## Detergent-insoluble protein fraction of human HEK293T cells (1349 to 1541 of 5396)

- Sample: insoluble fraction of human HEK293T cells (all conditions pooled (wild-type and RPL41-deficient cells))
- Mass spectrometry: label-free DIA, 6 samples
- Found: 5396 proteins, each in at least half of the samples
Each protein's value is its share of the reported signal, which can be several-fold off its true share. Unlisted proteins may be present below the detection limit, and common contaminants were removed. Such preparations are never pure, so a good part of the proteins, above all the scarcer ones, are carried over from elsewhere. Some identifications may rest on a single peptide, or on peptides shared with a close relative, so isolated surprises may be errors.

- CENPU; 39 ppm, known location: cytoplasm and nucleus
- MRPS16; 39 ppm, known location: mitochondrion
- UCHL1; 39 ppm, known location: cytoplasm and endoplasmic reticulum
- CLINT1; 39 ppm, known location: cytoplasm and perinuclear region
- CBX2; 39 ppm, known location: nucleus and chromosome
- UFL1; 39 ppm, known location: endoplasmic reticulum and cytoplasm
- CSNK2A2; 39 ppm, known location: nucleus and cytoplasm
- PIK3C2A; 39 ppm, known location: cell membrane and cytoplasmic vesicle
- TFB1M; 39 ppm, known location: mitochondrion
- DTYMK; 39 ppm
- TFRC; 39 ppm, known location: cell membrane and melanosome
- PUM1; 39 ppm, known location: cytoplasm and p-body
- RCN2; 38 ppm, known location: endoplasmic reticulum
- MRPL46; 38 ppm, known location: mitochondrion
- ZMYM4; 38 ppm
- ATAD5; 38 ppm, known location: nucleus
- MRPL15; 38 ppm, known location: mitochondrion
- CEP135; 38 ppm, known location: cytoplasm and cytoskeleton
- GADD45GIP1; 38 ppm, known location: mitochondrion and nucleus
- PDF; 38 ppm, known location: mitochondrion
- NARS1; 38 ppm, known location: cytoplasm
- THOC3; 38 ppm, known location: nucleus
- SSB; 38 ppm, known location: nucleus
- BOLA2; 38 ppm, known location: cytoplasm and nucleus
- NCBP2; 38 ppm, known location: nucleus and cytoplasm
- RAP1B; 38 ppm, known location: cell membrane and cytoplasm
- MTA2; 38 ppm, known location: nucleus
- ATP6V1E1; 38 ppm, known location: apical cell membrane and cytoplasmic vesicle
- VAPA; 38 ppm, known location: endoplasmic reticulum and cell membrane
- DIDO1; 38 ppm, known location: cytoplasm and nucleus
- UQCRQ; 38 ppm, known location: mitochondrion
- PTBP3; 38 ppm
- RBX1; 38 ppm, known location: cytoplasm and nucleus
- PPA2; 38 ppm, known location: mitochondrion
- RPS6KA3; 38 ppm, known location: nucleus and cytoplasm
- TALDO1; 38 ppm, known location: nucleus and cytoplasm
- EIF3M; 38 ppm, known location: cytoplasm
- SAMM50; 38 ppm, known location: mitochondrion and cytoplasm
- TMA16; 38 ppm, known location: nucleus
- NCAPH; 38 ppm, known location: nucleus and cytoplasm
- DCUN1D5; 37 ppm, known location: nucleus and cytoplasm
- ATXN7L3; 37 ppm, known location: nucleus
- MRPS27; 37 ppm, known location: cytoplasm and mitochondrion
- MRPL58; 37 ppm, known location: mitochondrion
- NAA50; 37 ppm, known location: cytoplasm and nucleus
- RALA; 37 ppm, known location: cell membrane and cleavage furrow
- RPRD1A; 37 ppm, known location: nucleus
- NUSAP1; 37 ppm, known location: cytoplasm and nucleus
- DRAP1; 37 ppm, known location: nucleus
- ARPC1A; 37 ppm, known location: cytoplasm and cytoskeleton
- IBA57; 37 ppm, known location: mitochondrion
- ZC3H18; 37 ppm, known location: nucleus
- SCO1; 37 ppm, known location: mitochondrion
- PSMD6; 37 ppm
- GIGYF2; 37 ppm
- AK4; 37 ppm, known location: mitochondrion
- PLOD3; 37 ppm, known location: rough endoplasmic reticulum and endoplasmic reticulum
- GPATCH8; 37 ppm
- CCDC12; 37 ppm
- TARS1; 37 ppm, known location: cytoplasm
- SDHA; 37 ppm, known location: mitochondrion
- MCTS1; 37 ppm, known location: cytoplasm
- PALS1; 37 ppm, known location: Golgi and cell membrane
- SARS1; 37 ppm, known location: cytoplasm and nucleus
- FIP1L1; 37 ppm, known location: nucleus
- NAA15; 37 ppm, known location: cytoplasm and nucleus
- S100A8; 37 ppm, known location: secreted and cytoplasm
- KDM1A; 37 ppm, known location: nucleus and chromosome
- PAXBP1; 37 ppm, known location: nucleus
- DNAJB11; 37 ppm, known location: endoplasmic reticulum
- ARL1; 36 ppm, known location: Golgi and membrane
- STAT1; 36 ppm, known location: cytoplasm and nucleus
- TEX264; 36 ppm, known location: endoplasmic reticulum and cytoplasmic vesicle
- BCOR; 36 ppm, known location: nucleus
- CSTF2; 36 ppm, known location: nucleus
- PTPN1; 36 ppm, known location: endoplasmic reticulum
- CENPP; 36 ppm, known location: nucleus and chromosome
- HK2; 36 ppm, known location: mitochondrion and cytoplasm
- HSDL1; 36 ppm, known location: mitochondrion
- UBA6; 36 ppm
- FAM83B; 36 ppm, known location: cytoplasm and membrane
- HMG20A; 36 ppm, known location: nucleus
- SLC25A12; 36 ppm, known location: mitochondrion
- RPRD1B; 36 ppm, known location: nucleus
- NUP62; 36 ppm, known location: nucleus and nuclear pore complex
- UTP25; 36 ppm, known location: nucleus and nucleolus
- FLNC; 36 ppm, known location: cytoplasm and membrane
- FARSA; 36 ppm, known location: cytoplasm
- POLDIP2; 36 ppm, known location: mitochondrion and nucleus
- PDXK; 36 ppm, known location: cytoplasm and cytosol
- TBRG4; 36 ppm, known location: mitochondrion
- SAP18; 36 ppm, known location: nucleus and cytoplasm
- ACAD11; 36 ppm, known location: peroxisome and mitochondrion
- DGCR8; 36 ppm, known location: nucleus and nucleolus
- NPEPPS; 36 ppm, known location: cytoplasm and cytosol
- SPECC1L; 36 ppm, known location: cytoplasm and cytoskeleton
- INTS3; 36 ppm, known location: nucleus and cytoplasm
- CUL1; 35 ppm
- GET3; 35 ppm, known location: cytoplasm and endoplasmic reticulum
- VPS72; 35 ppm, known location: nucleus
- EDC4; 35 ppm, known location: cytoplasm and p-body
- MYADM; 35 ppm, known location: membrane
- SAMD1; 35 ppm, known location: nucleus and chromosome
- PFKP; 35 ppm, known location: cytoplasm
- SDF4; 35 ppm, known location: Golgi and cytoplasm
- UBN1; 35 ppm, known location: nucleus and nucleoplasm
- DNM1L; 35 ppm, known location: cytoplasm and cytosol
- PATJ; 35 ppm, known location: cell junction and tight junction
- HSPA4L; 35 ppm, known location: cytoplasm and nucleus
- METAP1; 35 ppm, known location: cytoplasm
- CC2D1B; 35 ppm, known location: nucleus
- WDR77; 35 ppm, known location: nucleus and cytoplasm
- SNX2; 35 ppm, known location: early endosome membrane and cell projection
- PPWD1; 35 ppm, known location: nucleus
- DDX55; 35 ppm, known location: nucleus and nucleoplasm
- AP1G1; 35 ppm, known location: Golgi and cytoplasmic vesicle
- TMEM43; 35 ppm, known location: endoplasmic reticulum and nucleus
- GCDH; 35 ppm, known location: mitochondrion
- PHF10; 35 ppm, known location: nucleus
- AKAP1; 35 ppm, known location: mitochondrion
- ALDH1L2; 35 ppm, known location: mitochondrion
- NLE1; 35 ppm, known location: nucleus and nucleolus
- AK2; 35 ppm, known location: mitochondrion
- PFKL; 35 ppm, known location: cytoplasm
- MSH2; 34 ppm, known location: nucleus and chromosome
- AZGP1; 34 ppm, known location: secreted
- MMTAG2; 34 ppm
- LARP7; 34 ppm, known location: nucleus and nucleoplasm
- ESD; 34 ppm, known location: cytoplasm and cytoplasmic vesicle
- THOC1; 34 ppm, known location: nucleus and nucleoplasm
- MTG1; 34 ppm, known location: mitochondrion
- FLII; 34 ppm, known location: nucleus and cytoplasm
- STT3B; 34 ppm, known location: endoplasmic reticulum
- TSR1; 34 ppm, known location: nucleus and nucleolus
- NME1; 34 ppm, known location: cytoplasm and nucleus
- EPS15L1; 34 ppm, known location: cell membrane and nucleus
- MYCBP2; 34 ppm, known location: nucleus and cell projection
- RAD50; 34 ppm, known location: nucleus and chromosome
- PHC2; 34 ppm, known location: nucleus
- ZCCHC8; 34 ppm, known location: nucleus and nucleoplasm
- FAR1; 34 ppm, known location: peroxisome
- PMPCA; 34 ppm, known location: mitochondrion
- RBM6; 34 ppm, known location: nucleus
- RBM15B; 34 ppm, known location: nucleus and nucleoplasm
- AP2B1; 34 ppm, known location: cell membrane and membrane
- POP7; 34 ppm, known location: nucleus and nucleolus
- CENPF; 34 ppm, known location: cytoplasm and perinuclear region
- NT5DC2; 34 ppm, known location: cytoplasm
- GPC4; 34 ppm, known location: cell membrane and secreted
- NES; 34 ppm
- CPSF2; 34 ppm, known location: nucleus
- DDX46; 34 ppm, known location: nucleus and cajal body
- AFG3L2; 34 ppm, known location: mitochondrion
- ZCCHC17; 34 ppm, known location: nucleus and nucleolus
- HACD3; 34 ppm, known location: endoplasmic reticulum
- LUC7L2; 34 ppm, known location: nucleus and nucleoplasm
- IDH3B; 34 ppm, known location: mitochondrion
- CLPB; 34 ppm, known location: mitochondrion
- RPS27L; 33 ppm
- SUB1; 33 ppm, known location: nucleus
- MRPS35; 33 ppm, known location: mitochondrion
- RCOR1; 33 ppm, known location: nucleus
- ZNF292; 33 ppm, known location: nucleus
- SRI; 33 ppm, known location: cytoplasm and sarcoplasmic reticulum membrane
- RAB14; 33 ppm, known location: recycling endosome and early endosome membrane
- ATP5PD; 33 ppm, known location: mitochondrion
- PSMD14; 33 ppm
- YES1; 33 ppm, known location: cell membrane and cytoplasm
- TTLL12; 33 ppm, known location: cytoplasm and midbody
- ATP6V0D1; 33 ppm, known location: membrane and lysosome
- PDHX; 33 ppm, known location: mitochondrion
- KIAA1671; 33 ppm
- TARS2; 33 ppm, known location: mitochondrion
- COPB1; 33 ppm, known location: cytoplasm and Golgi
- MTPAP; 33 ppm, known location: cytoplasm and mitochondrion
- SLIT2; 33 ppm, known location: secreted
- LIN28B; 33 ppm, known location: nucleus and nucleolus
- MIB1; 33 ppm, known location: cytoplasm and cytoskeleton
- NDUFA7; 33 ppm, known location: mitochondrion
- CWC25; 33 ppm, known location: nucleus
- SCAF1; 33 ppm, known location: nucleus
- MBOAT7; 33 ppm, known location: endoplasmic reticulum
- EIF1B/EIF1; 33 ppm
- SLC1A5; 33 ppm, known location: cell membrane and melanosome
- MRPL14; 33 ppm, known location: mitochondrion
- NCOA4; 33 ppm, known location: cytoplasmic vesicle and autophagosome
- SRP72; 33 ppm, known location: cytoplasm and endoplasmic reticulum
- VTA1; 33 ppm, known location: cytoplasm and endosome membrane
- ABCB7; 33 ppm, known location: mitochondrion
- MRPL3; 33 ppm, known location: mitochondrion
- NFIA; 33 ppm, known location: nucleus
- NDUFS1; 33 ppm, known location: mitochondrion
- HDLBP; 33 ppm, known location: cytoplasm and nucleus